Fecal bile acids of Cry1/Cry2 double-knockout mice on chow, light phase

Cryptochromes 1 and 2 are core repressors of the molecular circadian clock, and mice lacking both lose normal circadian rhythms of behaviour and metabolism. These knockout mice ate standard chow freely, and stool was collected during the light phase. Fecal bile acids reflect both liver synthesis, which is clock-regulated, and processing by gut bacteria.

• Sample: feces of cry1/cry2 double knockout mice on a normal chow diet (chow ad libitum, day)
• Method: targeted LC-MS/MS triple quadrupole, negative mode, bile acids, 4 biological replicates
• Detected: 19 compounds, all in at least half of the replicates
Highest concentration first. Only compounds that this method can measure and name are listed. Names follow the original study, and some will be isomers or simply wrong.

• Deoxycholic acid
• Hyodeoxycholic acid
• Omega-muricholic acid
• beta-Muricholic acid
• Cholic acid
• alpha-Muricholic acid
• Lithocholic acid
• Chenodeoxycholic acid
• Hyocholic acid
• Tauroursodeoxycholic acid or Taurohyodeoxycholic acid
• Taurocholic acid
• Glycolithocholic acid
• Taurodeoxycholic acid
• Taurochenodeoxycholic acid
• Taurolithocholic acid
• Glycodeoxycholic acid
• Glycocholic acid
• Glycohyodeoxycholic acid or Glycoursodeoxycholic acid
• Glycochenodeoxycholic acid

Secondary bile acids lead, with deoxycholic acid first and hyodeoxycholic and omega-muricholic acid next. Unconjugated cholic acid ranks well above taurocholic acid, pointing to extensive bacterial deconjugation. Tauroursodeoxycholic and taurohyodeoxycholic acid could not be told apart.